Title: RPL12 (Large ribosomal subunit protein uL11), Felis catus

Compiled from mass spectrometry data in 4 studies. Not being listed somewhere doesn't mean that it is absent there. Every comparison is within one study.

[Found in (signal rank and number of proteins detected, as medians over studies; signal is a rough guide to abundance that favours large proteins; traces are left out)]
- oocytes — no. 340 of 3200 (1 study)
- blood serum — no. 470 of 1600 (1 study)
- renal cortex — no. 620 of 2600 (1 study)
- renal medulla — no. 710 of 2400 (1 study)
- connective tissue — no. 1000 of 1800 (1 study)
- skeletal muscle — no. 1300 of 2100 (1 study)